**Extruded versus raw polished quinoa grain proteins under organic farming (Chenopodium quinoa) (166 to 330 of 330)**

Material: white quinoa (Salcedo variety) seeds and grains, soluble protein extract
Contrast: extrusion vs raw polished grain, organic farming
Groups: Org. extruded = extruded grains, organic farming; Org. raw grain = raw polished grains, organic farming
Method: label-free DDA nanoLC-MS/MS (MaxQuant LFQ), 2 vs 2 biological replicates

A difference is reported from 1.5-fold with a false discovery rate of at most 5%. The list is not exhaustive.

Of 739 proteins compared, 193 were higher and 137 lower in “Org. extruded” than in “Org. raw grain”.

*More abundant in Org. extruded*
uncharacterized protein LOC110691131 (XP_021723744.1): 4.4-fold, q=0.006; glycine-rich RNA-binding protein-like (XP_021738617.1): 4.4-fold, q=0.04; serine/arginine-rich splicing factor RSZ22A-like (XP_021762126.1): 4.4-fold, q=0.02; uncharacterized protein At2g27730, mitochondrial-like (XP_021716755.1): 4.4-fold, q=0.006; polyamine oxidase-like (XP_021718951.1): 4.3-fold, q=0.006; seed biotin-containing protein SBP65-like (XP_021744949.1): 4.3-fold, q=0.005; UBP1-associated protein 2C-like (XP_021768370.1): 4.3-fold, q=0.009; 60S ribosomal protein L24-like (XP_021765145.1): 4.3-fold, q=0.004; uncharacterized protein LOC110729666 isoform X1 (XP_021765129.1): 4.2-fold, q=0.005; heterogeneous nuclear ribonucleoprotein 1-like (XP_021745020.1): 4.1-fold, q=0.03; 60S ribosomal protein L13a-3 (XP_021743370.1): 4-fold, q=0.02; probable small nuclear ribonucleoprotein G (XP_021766536.1): 3.8-fold, q=0.02; ubiquitin-40S ribosomal protein S27a (XP_021767407.1): 3.8-fold, q=0.005; uncharacterized protein At4g13200, chloroplastic-like (XP_021763402.1): 3.8-fold, q=0.009; multiple organellar RNA editing factor 8, chloroplastic/mitochondrial-like isoform X2 (XP_021773786.1): 3.7-fold, q=0.009.
metallothionein-like protein 4B (XP_021773921.1): 3.7-fold, q=0.01; peroxiredoxin Q, chloroplastic (XP_021750148.1): 3.6-fold, q=0.01; serine/arginine-rich splicing factor SR34B-like isoform X5 (XP_021775395.1): 3.6-fold, q=0.009; adenine phosphoribosyltransferase 1-like (XP_021759527.1): 3.6-fold, q=0.02; eukaryotic translation initiation factor 5A-4-like (XP_021747441.1): 3.6-fold, q=0.01; uncharacterized protein LOC110729400 (XP_021764835.1): 3.5-fold, q=0.009; protein synthesis inhibitor PD-S2-like (XP_021750597.1): 3.5-fold, q=0.01; heterogeneous nuclear ribonucleoprotein 1 (XP_021728575.1): 3.5-fold, q=0.009; thiosulfate sulfurtransferase 16, chloroplastic-like isoform X2 (XP_021731073.1): 3.5-fold, q=0.02; uncharacterized protein At5g48480-like (XP_021762815.1): 3.5-fold, q=0.02; 40S ribosomal protein S20-2-like (XP_021730227.1): 3.3-fold, q=0.01; nucleolin 1-like (XP_021724682.1): 3.2-fold, q=0.009; uncharacterized protein LOC110723137 (XP_021758142.1): 3.2-fold, q=0.01; 26.5 kDa heat shock protein, mitochondrial-like (XP_021731829.1): 3.2-fold, q=0.03; 50S ribosomal protein L9, chloroplastic-like (XP_021766393.1): 3.1-fold, q=0.02.
high mobility group B protein 3-like (XP_021717733.1): 3.1-fold, q=0.02; NADH dehydrogenase [ubiquinone] iron-sulfur protein 4, mitochondrial-like (XP_021729636.1): 3.1-fold, q=0.009; cytochrome c oxidase subunit 6b-1-like (XP_021740258.1): 3.1-fold, q=0.01; non-functional NADPH-dependent codeinone reductase 2-like (XP_021747957.1): 3.1-fold, q=0.03; oleosin 16.4 kDa-like (XP_021762684.1): 3.1-fold, q=0.02; calcium-binding allergen Ole e 8-like (XP_021759784.1): 3-fold, q=0.03; glycine-rich RNA-binding protein 3, mitochondrial-like (XP_021733985.1): 3-fold, q=0.04; polyadenylate-binding protein RBP45-like (XP_021719688.1): 3-fold, q=0.03; vicilin-like antimicrobial peptides 2-1 (XP_021716871.1): 2.9-fold, q=0.03; prefoldin subunit 1-like (XP_021744150.1): 2.9-fold, q=0.01; eukaryotic translation initiation factor 3 subunit G-like (XP_021715413.1): 2.8-fold, q=0.01; glutaredoxin-C4-like (XP_021751184.1): 2.8-fold, q=0.03; uncharacterized protein LOC110726608 (XP_021761775.1): 2.8-fold, q=0.03; uncharacterized protein LOC110700996 (XP_021734259.1): 2.8-fold, q=0.02; glutaredoxin-like (XP_021718911.1): 2.7-fold, q=0.01.
40S ribosomal protein S25-like (XP_021738644.1): 2.7-fold, q=0.02; annexin-like protein RJ4 (XP_021750653.1): 2.7-fold, q=0.03; 60S ribosomal protein L13-1 (XP_021768348.1): 2.7-fold, q=0.03; vicilin-like antimicrobial peptides 2-3 (XP_021747589.1): 2.6-fold, q=0.02; pumilio homolog 1-like (XP_021757281.1): 2.6-fold, q=0.02; vicilin-like antimicrobial peptides 2-2 (XP_021716953.1): 2.6-fold, q=0.02; alpha-glucosidase-like (XP_021726756.1): 2.6-fold, q=0.01; expansin-like A3 (XP_021774691.1): 2.5-fold, q=0.03; 60S acidic ribosomal protein P2-2-like (XP_021722096.1): 2.5-fold, q=0.03; eukaryotic translation initiation factor 5A-like (XP_021747435.1): 2.5-fold, q=0.02; caffeine synthase 1-like (XP_021768967.1): 2.5-fold, q=0.03; uncharacterized protein LOC110722927 (XP_021757898.1): 2.4-fold, q=0.02; 60S ribosomal protein L27-2-like (XP_021736162.1): 2.4-fold, q=0.03; isoflavone reductase-like protein (XP_021738632.1): 2.4-fold, q=0.03; histone deacetylase HDT1-like (XP_021774169.1): 2.4-fold, q=0.02.
stromal 70 kDa heat shock-related protein, chloroplastic-like (XP_021760397.1): 2.4-fold, q=0.02; uncharacterized protein LOC110733513 (XP_021769265.1): 2.4-fold, q=0.03; 40S ribosomal protein S24-1 (XP_021767397.1): 2.4-fold, q=0.04; alpha-1,4 glucan phosphorylase L isozyme, chloroplastic/amyloplastic-like (XP_021770915.1): 2.4-fold, q=0.03; plant UBX domain-containing protein 4-like (XP_021719752.1): 2.4-fold, q=0.02; oleosin 1-like (XP_021731505.1): 2.4-fold, q=0.05; uncharacterized protein LOC110684435 (XP_021716589.1): 2.3-fold, q=0.05; glucose-1-phosphate adenylyltransferase small subunit, chloroplastic/amyloplastic-like (XP_021746142.1): 2.3-fold, q=0.04; uncharacterized protein LOC110696308 (XP_021729294.1): 2.3-fold, q=0.03; 1,4-alpha-glucan-branching enzyme 1, chloroplastic/amyloplastic-like (XP_021732199.1): 2.3-fold, q=0.02; eukaryotic initiation factor 4A-9-like (XP_021763731.1): 2.3-fold, q=0.03; succinate dehydrogenase subunit 5, mitochondrial-like (XP_021773810.1): 2.3-fold, q=0.03; 40S ribosomal protein S10-1-like (XP_021766721.1): 2.2-fold, q=0.04; peptidyl-prolyl cis-trans isomerase Pin1-like (XP_021765265.1): 2.2-fold, q=0.04; ribosome-inactivating protein PD-L3/PD-L4-like (XP_021750696.1): 2.1-fold, q=0.05.
putative methyltransferase DDB_G0268948 (XP_021746990.1): 2.1-fold, q=0.05; 40S ribosomal protein S19-1-like (XP_021766189.1): 2.1-fold, q=0.03; FAM10 family protein At4g22670-like (XP_021768404.1): 2.1-fold, q=0.03; peptidyl-prolyl cis-trans isomerase CYP20-1-like (XP_021720673.1): 2.1-fold, q=0.04; nascent polypeptide-associated complex subunit alpha-like protein 1 (XP_021733978.1): 2-fold, q=0.03; DNA-binding protein DDB_G0278111-like (XP_021764132.1): 2-fold, q=0.04; beta-glucosidase 13-like (XP_021775935.1): 2-fold, q=0.04; protein TIC 40, chloroplastic-like (XP_021748086.1): 2-fold, q=0.05; non-specific lipid-transfer protein-like (XP_021766637.1): 2-fold, q=0.03; thioredoxin-like protein Clot (XP_021736932.1): 2-fold, q=0.04; antimicrobial peptide X precursor-like (XP_021747568.1): 2-fold, q=0.04; germin-like protein (XP_021754442.1): 2-fold, q=0.05; 30S ribosomal protein S5, chloroplastic (XP_021726471.1): 1.9-fold, q=0.05; ribulose bisphosphate carboxylase small chain 1, chloroplastic-like (XP_021755123.1): 1.9-fold, q=0.05.

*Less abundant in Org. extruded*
guanine nucleotide-binding protein subunit beta-like protein (XP_021726966.1): 3.7-fold, q=0.05; aldose reductase-like (XP_021731293.1): 3.7-fold, q=0.01; aldehyde dehydrogenase family 2 member C4-like (XP_021764464.1): 3.7-fold, q=0.01; uncharacterized protein At2g39795, mitochondrial-like (XP_021757259.1): 3.6-fold, q=0.006; beta-amylase-like isoform X2 (XP_021724363.1): 3.6-fold, q=0.03; putative aconitate hydratase, cytoplasmic (XP_021771712.1): 3.6-fold, q=0.007; succinate--CoA ligase (XP_021728034.1): 3.6-fold, q=0.006; 60S ribosomal protein L10a (XP_021764738.1): 3.5-fold, q=0.02.
tubulin alpha-1 chain (XP_021757321.1): 3.5-fold, q=0.009; fructose-bisphosphate aldolase, cytoplasmic isozyme (XP_021764798.1): 3.5-fold, q=0.01; transketolase, chloroplastic-like (XP_021756286.1): 3.5-fold, q=0.02; protein disulfide-isomerase-like (XP_021743700.1): 3.4-fold, q=0.009; peroxiredoxin-2B-like (XP_021732018.1): 3.4-fold, q=0.02; 14-3-3-like protein (XP_021754412.1): 3.4-fold, q=0.02; 26S proteasome non-ATPase regulatory subunit 7 homolog A-like (XP_021769145.1): 3.3-fold, q=0.03; uncharacterized protein LOC110721684 (XP_021756577.1): 3.3-fold, q=0.03.
ERBB-3 BINDING PROTEIN 1-like (XP_021753871.1): 3.2-fold, q=0.009; serine carboxypeptidase-like isoform X2 (XP_021724360.1): 3.2-fold, q=0.02; protein disulfide isomerase-like 1-4 (XP_021746256.1): 3.1-fold, q=0.02; vignain-like (XP_021720202.1): 3.1-fold, q=0.01; 60S acidic ribosomal protein P0-like (XP_021769155.1): 3.1-fold, q=0.02; 13S globulin seed storage protein 1-like (XP_021721911.1): 3.1-fold, q=0.02; 14-3-3-like protein D (XP_021775698.1): 3.1-fold, q=0.03; 11S globulin seed storage protein 2-like (XP_021720934.1): 3.1-fold, q=0.04.
elongation factor 1-gamma 2-like (XP_021714796.1): 3-fold, q=0.03; oil body-associated protein 2A-like (XP_021749337.1): 3-fold, q=0.03; uncharacterized protein LOC110725301 (XP_021760482.1): 3-fold, q=0.02; ruBisCO large subunit-binding protein subunit alpha-like (XP_021766478.1): 3-fold, q=0.01; V-type proton ATPase catalytic subunit A (XP_021739675.1): 3-fold, q=0.03; tripeptidyl-peptidase 2-like (XP_021765110.1): 3-fold, q=0.02; 14-3-3-like protein (XP_021759994.1): 2.9-fold, q=0.05; phosphoglucomutase, cytoplasmic-like (XP_021733126.1): 2.9-fold, q=0.02.
peroxiredoxin-2B-like (XP_021736891.1): 2.9-fold, q=0.02; aspartic proteinase A2-like (XP_021766855.1): 2.9-fold, q=0.02; chaperone protein ClpB1 (XP_021761516.1): 2.8-fold, q=0.01; adenosine kinase 2-like (XP_021739824.1): 2.8-fold, q=0.01; nucleoside diphosphate kinase 1-like (XP_021755225.1): 2.8-fold, q=0.02; oil body-associated protein 1A-like (XP_021745792.1): 2.8-fold, q=0.02; ubiquitin domain-containing protein DSK2b-like (XP_021774447.1): 2.7-fold, q=0.03; probable glutathione S-transferase (XP_021720754.1): 2.7-fold, q=0.01.
mitochondrial-processing peptidase subunit alpha-like (XP_021723492.1): 2.7-fold, q=0.02; vicilin-like antimicrobial peptides 2-1 (XP_021762713.1): 2.7-fold, q=0.02; ferritin, chloroplastic-like (XP_021769657.1): 2.7-fold, q=0.01; elongation factor 2-like (XP_021774523.1): 2.6-fold, q=0.02; 40S ribosomal protein S2-4-like (XP_021740977.1): 2.6-fold, q=0.02; alpha-mannosidase At3g26720-like isoform X1 (XP_021736051.1): 2.5-fold, q=0.03; oil body-associated protein 2A-like (XP_021765249.1): 2.5-fold, q=0.03; pullulanase 1, chloroplastic-like (XP_021766485.1): 2.5-fold, q=0.02.
26S proteasome non-ATPase regulatory subunit 8 homolog A-like (XP_021757708.1): 2.5-fold, q=0.04; V-type proton ATPase subunit B 2 (XP_021768314.1): 2.5-fold, q=0.02; 26S proteasome non-ATPase regulatory subunit 2 homolog A-like (XP_021733349.1): 2.4-fold, q=0.02; proteasome subunit alpha type-7 (XP_021759676.1): 2.4-fold, q=0.04; 13S globulin seed storage protein 1-like (XP_021752233.1): 2.4-fold, q=0.02; endoplasmin homolog (XP_021755293.1): 2.4-fold, q=0.03; stromal 70 kDa heat shock-related protein, chloroplastic (XP_021743068.1): 2.4-fold, q=0.04; triosephosphate isomerase, chloroplastic (XP_021775937.1): 2.4-fold, q=0.03.
enolase-like (XP_021764830.1): 2.4-fold, q=0.03; 60S ribosomal protein L11-1 (XP_021753718.1): 2.4-fold, q=0.03; presequence protease 1, chloroplastic/mitochondrial-like (XP_021738466.1): 2.3-fold, q=0.04; 60S ribosomal protein L7-3-like (XP_021744134.1): 2.3-fold, q=0.02; probable aldo-keto reductase 4 (XP_021749213.1): 2.3-fold, q=0.04; protein disulfide-isomerase-like (XP_021759719.1): 2.3-fold, q=0.03; 60S acidic ribosomal protein P1-like (XP_021767221.1): 2.3-fold, q=0.04; ketol-acid reductoisomerase, chloroplastic-like (XP_021718313.1): 2.3-fold, q=0.02.
ATP-dependent Clp protease ATP-binding subunit CLPT1, chloroplastic-like isoform X2 (XP_021725269.1): 2.3-fold, q=0.05; alpha-glucosidase-like (XP_021726757.1): 2.2-fold, q=0.03; ATP-dependent Clp protease ATP-binding subunit ClpA homolog CD4B, chloroplastic (XP_021737384.1): 2.2-fold, q=0.03; 60S acidic ribosomal protein P0-like (XP_021732436.1): 2.1-fold, q=0.03; fasciclin-like arabinogalactan protein 10 (XP_021748067.1): 2.1-fold, q=0.03; 60S acidic ribosomal protein P1-like (XP_021748130.1): 2.1-fold, q=0.04; vignain-like (XP_021740857.1): 2-fold, q=0.04; putative transferase At4g12130, mitochondrial (XP_021736024.1): 2-fold, q=0.04.
26S proteasome regulatory subunit RPN13-like (XP_021715872.1): 2-fold, q=0.05; nucleosome assembly protein 1 (XP_021713714.1): 1.9-fold, q=0.05; NAP1-related protein 2-like isoform X2 (XP_021761646.1): 1.9-fold, q=0.05; cytochrome b-c1 complex subunit 6-like (XP_021745172.1): 1.9-fold, q=0.05.